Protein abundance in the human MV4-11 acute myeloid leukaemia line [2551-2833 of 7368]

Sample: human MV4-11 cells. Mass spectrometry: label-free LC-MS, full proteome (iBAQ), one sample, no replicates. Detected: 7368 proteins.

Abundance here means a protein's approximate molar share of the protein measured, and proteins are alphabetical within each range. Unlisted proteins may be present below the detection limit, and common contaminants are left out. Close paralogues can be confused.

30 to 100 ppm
- ACIN1 (Apoptotic chromatin condensation inducer in the nucleus) [Q9UKV3]
- ACP3 (Prostatic acid phosphatase) [P15309]
- ACSS1 (Acetyl-coenzyme A synthetase 2-like, mitochondrial) [Q9NUB1]
- ADAM10 (Disintegrin and metalloproteinase domain-containing protein 10) [O14672]
- AK6 (Adenylate kinase isoenzyme 6) [Q9Y3D8]
- AKT1 (RAC-alpha serine/threonine-protein kinase) [P31749]
- ALG1 (Chitobiosyldiphosphodolichol beta-mannosyltransferase) [Q9BT22]
- ALG5 (Dolichyl-phosphate beta-glucosyltransferase) [Q9Y673]
- ARRDC1 (Arrestin domain-containing protein 1) [Q8N5I2]
- ARSB (Arylsulfatase B) [P15848]
- ASPSCR1 (Tether containing UBX domain for GLUT4) [Q9BZE9]
- AUP1 (Lipid droplet-regulating VLDL assembly factor AUP1) [Q9Y679]
- BECN1 (Beclin-1) [Q14457]
- BORCS7 (BLOC-1-related complex subunit 7) [Q96B45]
- BPNT2 (Golgi-resident adenosine 3',5'-bisphosphate 3'-phosphatase) [Q9NX62]
- BRD2 (Bromodomain-containing protein 2) [P25440]
- BYSL (Bystin) [Q13895]
- CALU (Calumenin) [O43852]
- CCDC6 (Coiled-coil domain-containing protein 6) [Q16204]
- CCNB1 (G2/mitotic-specific cyclin-B1) [P14635]
- CCNK (Cyclin-K) [O75909]
- CD300LF (CMRF35-like molecule 1) [Q8TDQ1]
- CDC23 (Cell division cycle protein 23 homolog) [Q9UJX2]
- CERS2 (Ceramide synthase 2) [Q96G23]
- CETN2 (Centrin-2) [P41208]
- CFAP20 (Cilia- and flagella-associated protein 20) [Q9Y6A4]
- CIAO1 (Probable cytosolic iron-sulfur protein assembly protein CIAO1) [O76071]
- CLCN7 (H(+)/Cl(-) exchange transporter 7) [P51798]
- COMMD5 (COMM domain-containing protein 5) [Q9GZQ3]
- COMMD6 (COMM domain-containing protein 6) [Q7Z4G1]
- COX19 (Cytochrome c oxidase assembly protein COX19) [Q49B96]
- CPSF4 (Cleavage and polyadenylation specificity factor subunit 4) [O95639]
- CTR9 (RNA polymerase-associated protein CTR9 homolog) [Q6PD62]
- CTSS (Cathepsin S) [P25774]
- CUL2 (Cullin-2) [Q13617]
- CWF19L1 (CWF19-like protein 1) [Q69YN2]
- CXCR4 (C-X-C chemokine receptor type 4) [P61073]
- CYFIP2 (Cytoplasmic FMR1-interacting protein 2) [Q96F07]
- DCTN5 (Dynactin subunit 5) [Q9BTE1]
- DDB2 (DNA damage-binding protein 2) [Q92466]
- DDX50 (ATP-dependent RNA helicase DDX50) [Q9BQ39]
- DDX51 (ATP-dependent RNA helicase DDX51) [Q8N8A6]
- DDX59 (Probable ATP-dependent RNA helicase DDX59) [Q5T1V6]
- DGKZ (Diacylglycerol kinase zeta) [Q13574]
- DGLUCY (D-glutamate cyclase, mitochondrial) [Q7Z3D6]
- DHCR24 (Delta(24)-sterol reductase) [Q15392]
- DHX16 (Pre-mRNA-splicing factor ATP-dependent RNA helicase DHX16) [O60231]
- DMAP1 (DNA methyltransferase 1-associated protein 1) [Q9NPF5]
- DNAAF5 (Dynein axonemal assembly factor 5) [Q86Y56]
- EARS2 (Nondiscriminating glutamyl-tRNA synthetase EARS2, mitochondrial) [Q5JPH6]
- EFHD1 (EF-hand domain-containing protein D1) [Q9BUP0]
- EIPR1 (EARP and GARP complex-interacting protein 1) [Q53HC9]
- ELANE (Neutrophil elastase) [P08246]
- ELMO2 (Engulfment and cell motility protein 2) [Q96JJ3]
- EPHX1 (Epoxide hydrolase 1) [P07099]
- ERAP1 (Endoplasmic reticulum aminopeptidase 1) [Q9NZ08]
- ERGIC2 (Endoplasmic reticulum-Golgi intermediate compartment protein 2) [Q96RQ1]
- EXOSC3 (Exosome complex component RRP40) [Q9NQT5]
- FAF2 (FAS-associated factor 2) [Q96CS3]
- FAM50A (Protein FAM50A) [Q14320]
- FCHO1 (F-BAR domain only protein 1) [O14526]
- FKBP15 (FK506-binding protein 15) [Q5T1M5]
- FTH1 (Ferritin heavy chain) [P02794]
- GAMT (Guanidinoacetate N-methyltransferase) [Q14353]
- GATAD2B (Transcriptional repressor p66-beta) [Q8WXI9]
- GBE1 (1,4-alpha-glucan-branching enzyme) [Q04446]
- GBP1 (Guanylate-binding protein 1) [P32455]
- GEMIN5 (Gem-associated protein 5) [Q8TEQ6]
- GHDC (GH3 domain-containing protein) [Q8N2G8]
- GIGYF2 (GRB10-interacting GYF protein 2) [Q6Y7W6]
- GIT1 (ARF GTPase-activating protein GIT1) [Q9Y2X7]
- GLMN (Glomulin) [Q92990]
- GNAI3 (Guanine nucleotide-binding protein G(i) subunit alpha-3) [P08754]
- GNPNAT1 (Glucosamine 6-phosphate N-acetyltransferase) [Q96EK6]
- GOLGA3 (Golgin subfamily A member 3) [Q08378]
- GPHN (Gephyrin) [Q9NQX3]
- GSK3B (Glycogen synthase kinase-3 beta) [P49841]
- GTF2E2 (Transcription initiation factor IIE subunit beta) [P29084]
- GTF3C5 (General transcription factor 3C polypeptide 5) [Q9Y5Q8]
- HBS1L (HBS1-like protein) [Q9Y450]
- HMGCS1 (Hydroxymethylglutaryl-CoA synthase, cytoplasmic) [Q01581]
- HMX3 (Homeobox protein HMX3) [A6NHT5]
- HPF1 (Histone PARylation factor 1) [Q9NWY4]
- HSD17B8 ((3R)-3-hydroxyacyl-CoA dehydrogenase) [Q92506]
- HSDL2 (Hydroxysteroid dehydrogenase-like protein 2) [Q6YN16]
- HSP90AB2P (Putative heat shock protein HSP 90-beta 2) [Q58FF8]
- HSPA4L (Heat shock 70 kDa protein 4L) [O95757]
- HTRA2 (Serine protease HTRA2, mitochondrial) [O43464]
- IGF2BP2 (Insulin-like growth factor 2 mRNA-binding protein 2) [Q9Y6M1]
- IGF2BP3 (Insulin-like growth factor 2 mRNA-binding protein 3) [O00425]
- IKBKB (Inhibitor of nuclear factor kappa-B kinase subunit beta) [O14920]
- IL1RAP (Interleukin-1 receptor accessory protein) [Q9NPH3]
- INPP5D (Phosphatidylinositol 3,4,5-trisphosphate 5-phosphatase 1) [Q92835]
- IRAK4 (Interleukin-1 receptor-associated kinase 4) [Q9NWZ3]
- IRF2BP1 (Interferon regulatory factor 2-binding protein 1) [Q8IU81]
- IWS1 (Protein IWS1 homolog) [Q96ST2]
- KLF16 (Krueppel-like factor 16) [Q9BXK1]
- KTI12 (Protein KTI12 homolog) [Q96EK9]
- LARP7 (La-related protein 7) [Q4G0J3]
- LEO1 (RNA polymerase-associated protein LEO1) [Q8WVC0]
- LRPAP1 (Alpha-2-macroglobulin receptor-associated protein) [P30533]
- LRRC57 (Leucine-rich repeat-containing protein 57) [Q8N9N7]
- LSS (Lanosterol synthase) [P48449]
- LYSMD2 (LysM and putative peptidoglycan-binding domain-containing protein 2) [Q8IV50]
- MACROD1 (ADP-ribose glycohydrolase MACROD1) [Q9BQ69]
- MAFG (Transcription factor MafG) [O15525]
- MAP1LC3B/MAP1LC3B2 (Microtubule-associated protein 1 light chain 3 beta) [Q9GZQ8]
- MAP2K3 (Dual specificity mitogen-activated protein kinase kinase 3) [P46734]
- MCAT (Malonyl-CoA-acyl carrier protein transacylase, mitochondrial) [Q8IVS2]
- MCRIP2 (MAPK regulated corepressor interacting protein 2) [Q9BUT9]
- MEMO1 (Protein MEMO1) [Q9Y316]
- MEX3A (RNA-binding protein MEX3A) [A1L020]
- MFAP1 (Microfibrillar-associated protein 1) [P55081]
- MGAT1 (Alpha-1,3-mannosyl-glycoprotein 2-beta-N-acetylglucosaminyltransferase) [P26572]
- MGST1 (Microsomal glutathione S-transferase 1) [P10620]
- MLYCD (Malonyl-CoA decarboxylase, mitochondrial) [O95822]
- MOCS2 (Molybdopterin synthase sulfur carrier subunit) [O96033]
- MPC2 (Mitochondrial pyruvate carrier 2) [O95563]
- MRPL28 (Large ribosomal subunit protein bL28m) [Q13084]
- MRPL32 (Large ribosomal subunit protein bL32m) [Q9BYC8]
- MSRB2 (Methionine-R-sulfoxide reductase B2, mitochondrial) [Q9Y3D2]
- MTA1 (Metastasis-associated protein MTA1) [Q13330]
- MTMR14 (Phosphatidylinositol-3,5-bisphosphate 3-phosphatase MTMR14) [Q8NCE2]
- MTX2 (Metaxin-2) [O75431]
- MVD (Diphosphomevalonate decarboxylase) [P53602]
- MYO9B (Unconventional myosin-IXb) [Q13459]
- NAXD (ATP-dependent (S)-NAD(P)H-hydrate dehydratase) [Q8IW45]
- NELFE (Negative elongation factor E) [P18615]
- NIT1 (Deaminated glutathione amidase) [Q86X76]
- NKX3-1 (Homeobox protein Nkx-3.1) [Q99801]
- NR3C1 (Glucocorticoid receptor) [P04150]
- NRF1 (Nuclear respiratory factor 1) [Q16656]
- NSDHL (Sterol-4-alpha-carboxylate 3-dehydrogenase, decarboxylating) [Q15738]
- NSUN5 (28S rRNA (cytosine-C(5))-methyltransferase) [Q96P11]
- NUBP1 (Cytosolic Fe-S cluster assembly factor NUBP1) [P53384]
- NUP188 (Nucleoporin NUP188) [Q5SRE5]
- NUP37 (Nucleoporin Nup37) [Q8NFH4]
- OPLAH (5-oxoprolinase) [O14841]
- ORMDL3 (ORM1-like protein 3) [Q8N138]
- OVCA2 (Esterase OVCA2) [Q8WZ82]
- PBK (Lymphokine-activated killer T-cell-originated protein kinase) [Q96KB5]
- PBRM1 (Protein polybromo-1) [Q86U86]
- PCCA (Propionyl-CoA carboxylase alpha chain, mitochondrial) [P05165]
- PCCB (Propionyl-CoA carboxylase beta chain, mitochondrial) [P05166]
- PCLAF (PCNA-associated factor) [Q15004]
- PCM1 (Pericentriolar material 1 protein) [Q15154]
- PCYOX1L (Prenylcysteine oxidase 1-like) [Q8NBM8]
- PDCL3 (Phosducin-like protein 3) [Q9H2J4]
- PDF (Peptide deformylase, mitochondrial) [Q9HBH1]
- PDLIM5 (PDZ and LIM domain protein 5) [Q96HC4]
- PEX11B (Peroxisomal membrane protein 11B) [O96011]
- PEX14 (Peroxisomal membrane protein PEX14) [O75381]
- PIK3C3 (Phosphatidylinositol 3-kinase catalytic subunit type 3) [Q8NEB9]
- PIK3CD (Phosphatidylinositol 4,5-bisphosphate 3-kinase catalytic subunit delta isoform) [O00329]
- PLA2G15 (Lysosomal phospholipase A and acyltransferase) [Q8NCC3]
- PLEKHF1 (Pleckstrin homology domain-containing family F member 1) [Q96S99]
- PLIN2 (Perilipin-2) [Q99541]
- POGLUT1 (Protein O-glucosyltransferase 1) [Q8NBL1]
- POLDIP2 (Polymerase delta-interacting protein 2) [Q9Y2S7]
- POLR2G (DNA-directed RNA polymerase II subunit RPB7) [P62487]
- PPHLN1 (Periphilin-1) [Q8NEY8]
- PPIP5K2 (Inositol hexakisphosphate and diphosphoinositol-pentakisphosphate kinase 2) [O43314]
- PPM1B (Protein phosphatase 1B) [O75688]
- PPP1R10 (Serine/threonine-protein phosphatase 1 regulatory subunit 10) [Q96QC0]
- PPP1R12A (Protein phosphatase 1 regulatory subunit 12A) [O14974]
- PPP1R27 (Protein phosphatase 1 regulatory subunit 27) [Q86WC6]
- PPP3R1 (Calcineurin subunit B type 1) [P63098]
- PPP4R3A (Serine/threonine-protein phosphatase 4 regulatory subunit 3A) [Q6IN85]
- PRIM1 (DNA primase small subunit) [P49642]
- PRKAA1 (5'-AMP-activated protein kinase catalytic subunit alpha-1) [Q13131]
- PRMT3 (Protein arginine N-methyltransferase 3) [O60678]
- PRPF38B (Pre-mRNA-splicing factor 38B) [Q5VTL8]
- PRPSAP2 (Phosphoribosyl pyrophosphate synthase-associated protein 2) [O60256]
- PRRC2A (Protein PRRC2A) [P48634]
- PSMB9 (Proteasome subunit beta type-9) [P28065]
- PTER (N-acetyltaurine hydrolase) [Q96BW5]
- RAB1B/RAB1C (Ras-related protein Rab-1B) [Q9H0U4]
- RAB33A (Ras-related protein Rab-33A) [Q14088]
- RABEP1 (Rab GTPase-binding effector protein 1) [Q15276]
- RBM7 (RNA-binding protein 7) [Q9Y580]
- RDX (Radixin) [P35241]
- REEP6 (Receptor expression-enhancing protein) [A8MXN1]
- RNF214 (RING finger protein 214) [Q8ND24]
- RNF7 (RING-box protein 2) [Q9UBF6]
- RNMT (mRNA cap guanine-N(7) methyltransferase) [O43148]
- ROCK1 (Rho-associated protein kinase 1) [Q13464]
- RPA2 (Replication protein A 32 kDa subunit) [P15927]
- RPS6KB1 (Ribosomal protein S6 kinase beta-1) [P23443]
- RPUSD2 (Pseudouridylate synthase RPUSD2) [Q8IZ73]
- RRP1 (Ribosomal RNA processing protein 1 homolog A) [P56182]
- RRP1B (Ribosomal RNA processing protein 1 homolog B) [Q14684]
- SCYL1 (N-terminal kinase-like protein) [Q96KG9]
- SEC24D (Protein transport protein Sec24D) [O94855]
- SEL1L (Protein sel-1 homolog 1) [Q9UBV2]
- SELENOT (Thioredoxin reductase-like selenoprotein T) [P62341]
- SIRT2 (NAD-dependent protein deacetylase sirtuin-2) [Q8IXJ6]
- SKIC3 (Superkiller complex protein 3) [Q6PGP7]
- SLC16A1 (Monocarboxylate transporter 1) [P53985]
- SLC25A32 (Solute carrier family 25 member 32) [Q9H2D1]
- SLC29A1 (Equilibrative nucleoside transporter 1) [Q99808]
- SLK (STE20-like serine/threonine-protein kinase) [Q9H2G2]
- SNX17 (Sorting nexin-17) [Q15036]
- SPAG9 (C-Jun-amino-terminal kinase-interacting protein 4) [O60271]
- SPI1 (Transcription factor PU.1) [P17947]
- SRSF9 (Serine/arginine-rich splicing factor 9) [Q13242]
- STAT2 (Signal transducer and activator of transcription 2) [P52630]
- STAT5B (Signal transducer and activator of transcription 5B) [P51692]
- STX6 (Syntaxin-6) [O43752]
- SUGP1 (SURP and G-patch domain-containing protein 1) [Q8IWZ8]
- SWAP70 (Switch-associated protein 70) [Q9UH65]
- SYVN1 (E3 ubiquitin-protein ligase synoviolin) [Q86TM6]
- TACO1 (Translational activator of cytochrome c oxidase 1) [Q9BSH4]
- TAF12 (Transcription initiation factor TFIID subunit 12) [Q16514]
- TBRG4 (FAST kinase domain-containing protein 4) [Q969Z0]
- THG1L (Probable tRNA(His) guanylyltransferase) [Q9NWX6]
- THOC2 (THO complex subunit 2) [Q8NI27]
- TIFA (TRAF-interacting protein with FHA domain-containing protein A) [Q96CG3]
- TIFAB (TRAF-interacting protein with FHA domain-containing protein B) [Q6ZNK6]
- TIGAR (Fructose-2,6-bisphosphatase TIGAR) [Q9NQ88]
- TIMM17B (Mitochondrial import inner membrane translocase subunit Tim17-B) [O60830]
- TIMM22 (Mitochondrial import inner membrane translocase subunit Tim22) [Q9Y584]
- TLE5 (TLE family member 5) [Q08117]
- TMED3 (Transmembrane emp24 domain-containing protein 3) [Q9Y3Q3]
- TMED8 (Protein TMED8) [Q6PL24]
- TMEM165 (Putative divalent cation/proton antiporter TMEM165) [Q9HC07]
- TMEM259 (Membralin) [Q4ZIN3]
- TMEM97 (Sigma intracellular receptor 2) [Q5BJF2]
- TRIM4 (E3 ubiquitin-protein ligase TRIM4) [Q9C037]
- TRIM65 (E3 ubiquitin-protein ligase TRIM65) [Q6PJ69]
- TSKU (Tsukushi) [Q8WUA8]
- TST (Thiosulfate sulfurtransferase) [Q16762]
- TUBA4A (Tubulin alpha-4A chain) [P68366]
- UBA6 (Ubiquitin-like modifier-activating enzyme 6) [A0AVT1]
- UBAP2 (Ubiquitin-associated protein 2) [Q5T6F2]
- UBE2A (Ubiquitin-conjugating enzyme E2 A) [P49459]
- UBE2O ((E3-independent) E2 ubiquitin-conjugating enzyme) [Q9C0C9]
- UPF3B (Regulator of nonsense transcripts 3B) [Q9BZI7]
- USF2 (Upstream stimulatory factor 2) [Q15853]
- USP8 (Ubiquitin carboxyl-terminal hydrolase 8) [P40818]
- VIM (Vimentin) [P08670]
- VPS16 (Vacuolar protein sorting-associated protein 16 homolog) [Q9H269]
- VPS33A (Vacuolar protein sorting-associated protein 33A) [Q96AX1]
- VPS45 (Vacuolar protein sorting-associated protein 45) [Q9NRW7]
- WDR4 (tRNA (guanine-N(7)-)-methyltransferase non-catalytic subunit WDR4) [P57081]
- WDR70 (WD repeat-containing protein 70) [Q9NW82]
- WDR82 (WD repeat-containing protein 82) [Q6UXN9]
- XPO4 (Exportin-4) [Q9C0E2]
- YARS2 (Tyrosine--tRNA ligase, mitochondrial) [Q9Y2Z4]
- YIF1B (Protein YIF1B) [Q5BJH7]
- YIPF4 (Protein YIPF4) [Q9BSR8]
- YJU2 (Splicing factor YJU2) [Q9BW85]
- ZC3H14 (Zinc finger CCCH domain-containing protein 14) [Q6PJT7]
- ZFAND6 (AN1-type zinc finger protein 6) [Q6FIF0]
- ZNF185 (Zinc finger protein 185) [O15231]
- ZNF598 (E3 ubiquitin-protein ligase ZNF598) [Q86UK7]
- ZNF622 (Cytoplasmic 60S subunit biogenesis factor ZNF622) [Q969S3]
- ZNHIT2 (Zinc finger HIT domain-containing protein 2) [Q9UHR6]

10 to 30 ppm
- BLOC1S5 (Biogenesis of lysosome-related organelles complex 1 subunit 5) [Q8TDH9]
- CHP1 (Calcineurin B homologous protein 1) [Q99653]
- DHX30 (ATP-dependent RNA helicase DHX30) [Q7L2E3]
- DOCK10 (Dedicator of cytokinesis protein 10) [Q96BY6]
- EEFSEC (Selenocysteine-specific elongation factor) [P57772]
- FANCI (Fanconi anemia group I protein) [Q9NVI1]
- GAK (Cyclin-G-associated kinase) [O14976]
- GALT (Galactose-1-phosphate uridylyltransferase) [P07902]
- HDAC2 (Histone deacetylase 2) [Q92769]
- KIFC1 (Kinesin-like protein KIFC1) [Q9BW19]
- KIN (DNA/RNA-binding protein KIN17) [O60870]
- LENG1 (Leukocyte receptor cluster member 1) [Q96BZ8]
- LSM14A (Protein LSM14 homolog A) [Q8ND56]
- MARK2 (Serine/threonine-protein kinase MARK2) [Q7KZI7]
- MGST3 (Glutathione S-transferase 3, mitochondrial) [O14880]
- NDUFA5 (NADH dehydrogenase [ubiquinone] 1 alpha subcomplex subunit 5) [Q16718]
- PDXDC1 (Pyridoxal-dependent decarboxylase domain-containing protein 1) [Q6P996]
- POFUT1 (GDP-fucose protein O-fucosyltransferase 1) [Q9H488]
- POLR2A (DNA-directed RNA polymerase II subunit RPB1) [P24928]
- POLR2H (DNA-directed RNA polymerases I, II, and III subunit RPABC3) [P52434]
- POMP (Proteasome maturation protein) [Q9Y244]
- RIOX2 (Ribosomal oxygenase 2) [Q8IUF8]
- RPS6KA4 (Ribosomal protein S6 kinase alpha-4) [O75676]
- VPS11 (Vacuolar protein sorting-associated protein 11 homolog) [Q9H270]
- WARS2 (Tryptophan--tRNA ligase, mitochondrial) [Q9UGM6]
- WDR18 (WD repeat-containing protein 18) [Q9BV38]